== Farp2 – FERM, ARHGEF and pleckstrin domain-containing protein 2, Rattus norvegicus ==

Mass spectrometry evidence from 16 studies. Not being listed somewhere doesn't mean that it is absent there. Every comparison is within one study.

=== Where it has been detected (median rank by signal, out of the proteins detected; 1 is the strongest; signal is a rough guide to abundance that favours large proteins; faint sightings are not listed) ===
trigeminal ganglion  #990 of 4800 (1 study)
submandibular gland  #1200 of 4700 (1 study)
prostate  #1800 of 3900 (1 study)
liver  #2000 of 4100 (5 studies, 1300 to 2500)
bone marrow mesenchymal stromal cells  #2700 of 7300 (1 study)
kidney  #3600 of 7600 (2 studies, 2500 to 4600)
heart  #3400 of 6500 (2 studies, 2400 to 4400)
neurointermediate lobe of pituitary  #4000 of 7800 (1 study)
kidney tubules  #3500 of 5900 (1 study)
glomerulus  #3600 of 6200 (1 study)
INS-1E cells  #6000 of 10000 (1 study)

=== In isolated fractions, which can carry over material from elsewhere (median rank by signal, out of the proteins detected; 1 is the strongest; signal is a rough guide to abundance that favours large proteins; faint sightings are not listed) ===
L6 myoblasts, membranes  #960 of 6200 (1 study)
INS-1E cells, nucleus  #2500 of 9300 (1 study)

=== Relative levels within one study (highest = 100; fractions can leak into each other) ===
fractions of INS-1E cells: nucleus 100, membranes 19, whole 16, cytoplasm 6

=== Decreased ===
7-day myotubes vs undifferentiated myoblasts, in membrane-enriched fraction of rat L6 myoblast cell line differentiated into myotubes: 1.4-fold (n=3)

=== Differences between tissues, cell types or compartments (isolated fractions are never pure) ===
nucleus vs total lysate, in Rattus norvegicus INS-1E cells: 5.6-fold higher (n=3)

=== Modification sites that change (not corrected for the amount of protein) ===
S340 and/or S344 phosphorylation (D3ZFK8): hyperosmotic stress vs untreated, in differentiated rat L6 myotubes: 2.1-fold higher (n=3)